TG 18:1_14:0_22:5

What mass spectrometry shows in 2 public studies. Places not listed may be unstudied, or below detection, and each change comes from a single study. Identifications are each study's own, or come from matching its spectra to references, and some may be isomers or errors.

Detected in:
* blood plasma (Homo sapiens): 1 study
* lung (Mus musculus): 1 study
* lung (Mus musculus with Mycobacterium tuberculosis): 1 study

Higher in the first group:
* blood plasma of adult human donors; diabetic kidney disease vs healthy control: 1.6-fold (n=15)

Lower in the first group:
* lung of adult female BALB/c mice; 12 weeks after Mycobacterium tuberculosis infection vs uninfected: 2.3-fold (n=5)